**Protein content of colon tissue from healthy adult C57BL/6J mice [1-386 of 2320]**

Whole colon tissue was taken from adult C57BL/6J mice that served as untreated controls in a study of dextran sodium sulfate (DSS)-induced colitis. These mice drank plain water and received oral normal saline once a day for three weeks, instead of DSS or the saffron carotenoid crocin. Proteins were extracted from the tissue, digested and measured by label-free LC-MS/MS.

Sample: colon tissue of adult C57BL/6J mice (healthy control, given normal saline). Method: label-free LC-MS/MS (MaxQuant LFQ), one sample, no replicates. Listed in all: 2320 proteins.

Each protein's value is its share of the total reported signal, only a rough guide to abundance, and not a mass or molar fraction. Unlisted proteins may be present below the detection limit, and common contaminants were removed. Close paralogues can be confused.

| Rank | Symbol | Abundance (ppm) |
| --- | --- | --- |
| 1 | Myh11 | 70000 |
| 2 | Acta2 | 47000 |
| 3 | Flna | 32000 |
| 4 | Tpm2 | 23000 |
| 5 | Krt8 | 17000 |
| 6 | Des | 17000 |
| 7 | Tagln | 16000 |
| 8 | Alb | 16000 |
| 9 | Tpm1 | 16000 |
| 10 | Krt19 | 13000 |
| 11 | H4c1 | 11000 |
| 12 | Hbbt1 | 11000 |
| 13 | Vim | 11000 |
| 14 | Hist1h2bp/H2bc3/H2bc7/… | 10000 |
| 15 | Eef1a1 | 9600 |
| 16 | Cnn1 | 9300 |
| 17 | Actg1 | 8800 |
| 18 | Clca1 | 8100 |
| 19 | Ca1 | 7900 |
| 20 | H2ac12/H2ac15/Hist1h2af/… | 7900 |
| 21 | Hba | 7800 |
| 22 | Agr2 | 7600 |
| 23 | Csrp1 | 6800 |
| 24 | Tuba1b | 5900 |
| 25 | Atp5f1a | 5900 |
| 26 | Hspa8 | 5900 |
| 27 | Muc2 | 5700 |
| 28 | H3c2/H3c1/H3-3a/… | 5700 |
| 29 | Atp5f1b | 5600 |
| 30 | Pdia3 | 5500 |
| 31 | Myh9 | 5300 |
| 32 | Vcl | 5300 |
| 33 | Gapdh | 5300 |
| 34 | Myl6 | 5200 |
| 35 | Myl9 | 5200 |
| 36 | Slc25a5 | 5200 |
| 37 | Tubb4b | 5100 |
| 38 | Eno1 | 5000 |
| 39 | Hspa5 | 5000 |
| 40 | Cald1 | 5000 |
| 41 | Fcgbp | 4800 |
| 42 | Pkm | 4600 |
| 43 | Ppia | 4200 |
| 44 | Actn4 | 4200 |
| 45 | Lmna | 4200 |
| 46 | Tln1 | 4100 |
| 47 | Calr | 4100 |
| 48 | Dstn | 3900 |
| 49 | Col6a3 | 3900 |
| 50 | Ckb | 3800 |
| 51 | Hsp90ab1 | 3700 |
| 52 | P4hb | 3600 |
| 53 | Aldoa | 3600 |
| 54 | Ywhae | 3500 |
| 55 | Hnrnpa2b1 | 3500 |
| 56 | Eef2 | 3400 |
| 57 | Atp1a1 | 3400 |
| 58 | Actn1 | 3400 |
| 59 | H1-2 | 3300 |
| 60 | Mylk | 3200 |
| 61 | Mdh2 | 3100 |
| 62 | Ldha | 3000 |
| 63 | Plec | 2900 |
| 64 | Cltc | 2800 |
| 65 | Tkt | 2800 |
| 66 | Tpi1 | 2700 |
| 67 | Cfl1 | 2600 |
| 68 | Fhl1 | 2500 |
| 69 | Etfa | 2500 |
| 70 | Ywhaz | 2400 |
| 71 | Prdx1 | 2400 |
| 72 | Anxa2 | 2300 |
| 73 | Krt18 | 2300 |
| 74 | Gfpt1 | 2300 |
| 75 | Lgals4 | 2200 |
| 76 | Synm | 2200 |
| 77 | Pgk1 | 2100 |
| 78 | Hsp90b1 | 2100 |
| 79 | Flnc | 2100 |
| 80 | Hmgcs2 | 2000 |
| 81 | Anxa6 | 2000 |
| 82 | Pfn1 | 1900 |
| 83 | Sptan1 | 1900 |
| 84 | Ca2 | 1800 |
| 85 | Tpm3 | 1800 |
| 86 | Lgals1 | 1800 |
| 87 | Lgals3 | 1800 |
| 88 | Aco2 | 1800 |
| 89 | Ahnak | 1700 |
| 90 | Txn | 1700 |
| 91 | Gstm1 | 1700 |
| 92 | Selenbp1/Selenbp2 | 1700 |
| 93 | Krt20 | 1700 |
| 94 | Hnrnpk | 1700 |
| 95 | Nme2 | 1700 |
| 96 | Mdh1 | 1700 |
| 97 | Hspd1 | 1600 |
| 98 | Pgm5 | 1600 |
| 99 | Myh14 | 1600 |
| 100 | Txndc5 | 1600 |
| 101 | Sptbn1 | 1600 |
| 102 | S100a6 | 1600 |
| 103 | Aldh1b1 | 1600 |
| 104 | Hmgb1 | 1600 |
| 105 | Rpn1 | 1500 |
| 106 | Wdr1 | 1500 |
| 107 | Vcp | 1500 |
| 108 | Gdi2 | 1400 |
| 109 | Gpi | 1400 |
| 110 | Flnb | 1400 |
| 111 | Gmds | 1400 |
| 112 | Cavin1 | 1400 |
| 113 | Uqcrc2 | 1400 |
| 114 | Tagln2 | 1400 |
| 115 | Gm6793 | 1400 |
| 116 | Gsn | 1300 |
| 117 | Col6a1 | 1300 |
| 118 | Cmpk1 | 1300 |
| 119 | Vil1 | 1300 |
| 120 | Rps3a | 1300 |
| 121 | Anxa4 | 1200 |
| 122 | Idh1 | 1200 |
| 123 | Ckmt1 | 1200 |
| 124 | Smtn | 1200 |
| 125 | Hspg2 | 1200 |
| 126 | Anxa5 | 1200 |
| 127 | Aldh2 | 1200 |
| 128 | Col6a2 | 1200 |
| 129 | Rrbp1 | 1200 |
| 130 | Dpysl2 | 1200 |
| 131 | Coro1c | 1200 |
| 132 | Prdx6 | 1200 |
| 133 | Taldo1 | 1100 |
| 134 | Msn | 1100 |
| 135 | Uba1 | 1100 |
| 136 | Cap1 | 1100 |
| 137 | Cs | 1100 |
| 138 | Dync1h1 | 1100 |
| 139 | Slc25a3 | 1100 |
| 140 | Got2 | 1100 |
| 141 | Pdlim3 | 1100 |
| 142 | Ethe1 | 1000 |
| 143 | Hadha | 1000 |
| 144 | Hspb1 | 1000 |
| 145 | Ahcy | 1000 |
| 146 | Sqor | 1000 |
| 147 | Atp5po | 1000 |
| 148 | Gm20425 | 1000 |
| 149 | Pdia4 | 1000 |
| 150 | Rack1 | 1000 |
| 151 | Hspa9 | 1000 |
| 152 | Epcam | 1000 |
| 153 | Ugdh | 990 |
| 154 | Ppib | 980 |
| 155 | Hnrnpu | 970 |
| 156 | Mtco2 | 970 |
| 157 | Rpl6 | 950 |
| 158 | Rps4x | 950 |
| 159 | Ehd2 | 950 |
| 160 | Cav1 | 940 |
| 161 | Atp1b1 | 930 |
| 162 | Pdia6 | 910 |
| 163 | Vdac1 | 910 |
| 164 | Canx | 900 |
| 165 | Pdlim7 | 900 |
| 166 | Rab1a | 900 |
| 167 | Rpl3 | 900 |
| 168 | Iqgap1 | 890 |
| 169 | Arhgdia | 890 |
| 170 | Atp5f1c | 890 |
| 171 | Pgam1 | 890 |
| 172 | Pygb | 880 |
| 173 | Rps16 | 880 |
| 174 | Sdha | 880 |
| 175 | Idh3a | 870 |
| 176 | Nans | 870 |
| 177 | Aoc3 | 860 |
| 178 | Ncl | 860 |
| 179 | Cdh17 | 850 |
| 180 | Ywhaq | 850 |
| 181 | Ogdh | 840 |
| 182 | Uqcrc1 | 830 |
| 183 | Eif4a1 | 820 |
| 184 | Cycs | 820 |
| 185 | Copa | 820 |
| 186 | Rpsa | 820 |
| 187 | Glud1 | 810 |
| 188 | Gsto1 | 800 |
| 189 | Rpl4 | 790 |
| 190 | Anxa1 | 790 |
| 191 | Eef1g | 790 |
| 192 | Mvp | 780 |
| 193 | Igh | 770 |
| 194 | Arf1/Arf3/Arf2 | 770 |
| 195 | Fasn | 770 |
| 196 | H1-4 | 760 |
| 197 | Prdx2 | 760 |
| 198 | Rpl28 | 760 |
| 199 | Rps10 | 760 |
| 200 | Lmnb1 | 760 |
| 201 | Pdxdc1 | 760 |
| 202 | Atp2a2 | 760 |
| 203 | Pgd | 750 |
| 204 | Ppp1cb | 750 |
| 205 | Maoa | 750 |
| 206 | H1-0 | 740 |
| 207 | Cse1l | 740 |
| 208 | Lum | 730 |
| 209 | Acadl | 730 |
| 210 | Serpina1a/Serpina1c | 720 |
| 211 | Cbr1 | 720 |
| 212 | Aldh1a1 | 710 |
| 213 | Adh1 | 710 |
| 214 | Rps3 | 700 |
| 215 | Rps19 | 690 |
| 216 | Serpinb1a | 690 |
| 217 | Dcn | 690 |
| 218 | Gsdmc2/Gsdmc3/Gsdmc4 | 690 |
| 219 | Psme1 | 680 |
| 220 | Hsp90aa1 | 680 |
| 221 | Pla2g4c | 680 |
| 222 | Q5XFY8 | 680 |
| 223 | Ctnna1 | 670 |
| 224 | Synpo2 | 670 |
| 225 | Gne | 670 |
| 226 | Tnc | 660 |
| 227 | Atp5pd | 660 |
| 228 | Sfn | 660 |
| 229 | Itgb1 | 660 |
| 230 | Rps9 | 660 |
| 231 | Immt | 660 |
| 232 | Rps5 | 660 |
| 233 | Rpl15 | 650 |
| 234 | Rplp2 | 650 |
| 235 | Eif5a/Eif5a2 | 650 |
| 236 | Gstp1/Gstp2 | 640 |
| 237 | Lpp | 640 |
| 238 | Cnpy2 | 640 |
| 239 | Tufm | 640 |
| 240 | Postn | 630 |
| 241 | Aspn | 630 |
| 242 | Ganab | 630 |
| 243 | Crip1 | 620 |
| 244 | Rpl13 | 620 |
| 245 | Rps2 | 620 |
| 246 | Tmsb4x | 620 |
| 247 | Idh2 | 610 |
| 248 | Rplp0 | 610 |
| 249 | Fh | 610 |
| 250 | Rpn2 | 610 |
| 251 | Hspa4 | 600 |
| 252 | Hnrnpm | 600 |
| 253 | Col12a1 | 600 |
| 254 | Cct8 | 600 |
| 255 | Suclg2 | 600 |
| 256 | Hadhb | 600 |
| 257 | Rpl35a | 600 |
| 258 | Acsf2 | 600 |
| 259 | Ran/Rasl2-9 | 590 |
| 260 | Rpl8 | 590 |
| 261 | Phb2 | 590 |
| 262 | Arpc1b | 590 |
| 263 | Rpl7a | 590 |
| 264 | Cox4i1 | 590 |
| 265 | Serpinb6 | 590 |
| 266 | Tpm4 | 590 |
| 267 | Akr1a1 | 580 |
| 268 | Acaa2 | 580 |
| 269 | Rpl32 | 580 |
| 270 | Hint1 | 570 |
| 271 | Rpl7 | 570 |
| 272 | Rpl18 | 570 |
| 273 | Ddx5 | 570 |
| 274 | Rps11 | 570 |
| 275 | Ezr | 570 |
| 276 | Palld | 570 |
| 277 | Pdlim1 | 560 |
| 278 | Hadh | 560 |
| 279 | Hmgb2 | 560 |
| 280 | Ptma | 560 |
| 281 | Rps6 | 550 |
| 282 | Cox5a | 550 |
| 283 | Hspa1a/Hspa1b | 550 |
| 284 | Cct2 | 540 |
| 285 | Akr1b1 | 540 |
| 286 | Ptbp1 | 540 |
| 287 | Nucb1 | 540 |
| 288 | Ugt1a7 | 540 |
| 289 | Tns1 | 530 |
| 290 | Krt7 | 530 |
| 291 | Pcbp1 | 530 |
| 292 | Mif | 530 |
| 293 | Fabp2 | 530 |
| 294 | Vdac2 | 520 |
| 295 | Hk1 | 520 |
| 296 | Copb1 | 520 |
| 297 | Rps12 | 520 |
| 298 | Ddx39b | 520 |
| 299 | Fbn1 | 520 |
| 300 | Golm1 | 520 |
| 301 | Rpl10a | 520 |
| 302 | Lrrc59 | 520 |
| 303 | Copb2 | 510 |
| 304 | Dbi | 510 |
| 305 | Npm1 | 510 |
| 306 | Hdlbp | 500 |
| 307 | Ywhag | 500 |
| 308 | Arcn1 | 500 |
| 309 | Ndufs1 | 500 |
| 310 | Rpl14 | 500 |
| 311 | Rps13 | 490 |
| 312 | Hyou1 | 490 |
| 313 | Acly | 490 |
| 314 | Copg1 | 490 |
| 315 | Vdac3 | 490 |
| 316 | Cyp2c55 | 490 |
| 317 | Fn1 | 490 |
| 318 | Actr3 | 480 |
| 319 | Rps7 | 480 |
| 320 | Ywhah | 480 |
| 321 | Hnrnpf | 480 |
| 322 | Hnrnpl | 480 |
| 323 | Anxa11 | 480 |
| 324 | Acat1 | 470 |
| 325 | Rps18 | 470 |
| 326 | Ang4 | 470 |
| 327 | Rps27a | 470 |
| 328 | Dld | 470 |
| 329 | Ugp2 | 470 |
| 330 | Hnrnpc | 460 |
| 331 | Rap1a | 460 |
| 332 | Rps8 | 460 |
| 333 | Rpl5 | 460 |
| 334 | Acads | 460 |
| 335 | H1-5 | 460 |
| 336 | Akr1c13 | 450 |
| 337 | Rpl10/Rpl10l | 450 |
| 338 | Tubb5 | 450 |
| 339 | Atp5pb | 450 |
| 340 | Nid1 | 450 |
| 341 | Clic1 | 450 |
| 342 | Tm9sf2 | 450 |
| 343 | Ogn | 440 |
| 344 | Cox6c | 440 |
| 345 | Eef1d | 440 |
| 346 | Capzb | 440 |
| 347 | Pls1 | 440 |
| 348 | Vps35 | 440 |
| 349 | Lta4h | 440 |
| 350 | Rab11b/Rab11a | 440 |
| 351 | Cyc1 | 440 |
| 352 | Phb1 | 440 |
| 353 | Cdc42 | 440 |
| 354 | Psma1 | 440 |
| 355 | Cct3 | 440 |
| 356 | Uqcrfs1 | 440 |
| 357 | Mptx1 | 430 |
| 358 | Sorbs1 | 430 |
| 359 | Ap1b1 | 430 |
| 360 | Ctnnd1 | 430 |
| 361 | Pebp1 | 430 |
| 362 | Suclg1 | 430 |
| 363 | Cct4 | 430 |
| 364 | Pabpc1 | 430 |
| 365 | Wars1 | 430 |
| 366 | Gnb2 | 430 |
| 367 | Serpina3k | 430 |
| 368 | Ilk | 420 |
| 369 | Rac1/Rac3 | 420 |
| 370 | Rpl27 | 420 |
| 371 | Rpl18a | 420 |
| 372 | Ppp2r1a | 420 |
| 373 | Tpt1 | 420 |
| 374 | Myo1c | 420 |
| 375 | Pycard | 420 |
| 376 | Stip1 | 420 |
| 377 | Rpl24 | 410 |
| 378 | Cox6b1 | 410 |
| 379 | Mrc1 | 410 |
| 380 | Map4 | 410 |
| 381 | Bcap31 | 410 |
| 382 | Snd1 | 410 |
| 383 | Ppp1r12a | 410 |
| 384 | Hspe1 | 410 |
| 385 | Uqcrb | 400 |
| 386 | Cct7 | 400 |

The top of the list is dominated by smooth muscle contractile proteins such as myosin-11, smooth muscle actin, desmin, transgelin and calponin-1, which come from the muscular wall of the colon. The epithelial lining is represented by keratins 8 and 19, the colonocyte enzyme carbonic anhydrase 1, and the goblet cell products mucin-2, CLCA1, AGR2 and FCGBP (labelled here as mucin-2). Haemoglobin chains and albumin come from blood retained in the tissue. Values are each protein's share of the total measured intensity, not absolute amounts.